Drosophila melanogaster Dmel\CG8435 (Splicing factor YJU2)

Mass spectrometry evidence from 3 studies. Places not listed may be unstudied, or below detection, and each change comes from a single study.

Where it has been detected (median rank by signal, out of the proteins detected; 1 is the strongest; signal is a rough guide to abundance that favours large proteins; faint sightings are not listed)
head [#3500 of 5300 (1 study)]

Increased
fat body of third instar Drosophila melanogaster larvae | POLγ exonuclease-deficient mtDNA mutator vs tamas wild-type control | 2.9× (n=4)
dissected guts of adult female Drosophila melanogaster | P. entomophila infection (16 h) vs uninfected | 1.8× (n=5)